## DUSP3 DUSP3 protein in Bos taurus

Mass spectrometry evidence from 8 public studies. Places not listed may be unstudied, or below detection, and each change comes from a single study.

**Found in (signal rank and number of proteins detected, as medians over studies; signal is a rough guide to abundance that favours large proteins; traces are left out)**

- skeletal muscle	#400 of 940 (1 study)
- vitreous humor	#590 of 1200 (1 study)
- submandibular gland	#990 of 3100 (1 study)
- cerebral cortex	#830 of 1200 (1 study)
- testis	#2200 of 4400 (1 study)
- anterior pituitary	#2100 of 3800 (1 study)
- kidney	#2800 of 5200 (1 study)
- arcuate nucleus	#2600 of 4300 (1 study)

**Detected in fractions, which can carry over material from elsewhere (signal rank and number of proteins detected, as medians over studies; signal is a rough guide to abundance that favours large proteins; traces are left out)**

- vitreous humor, extracellular vesicles	#280 of 970 (1 study)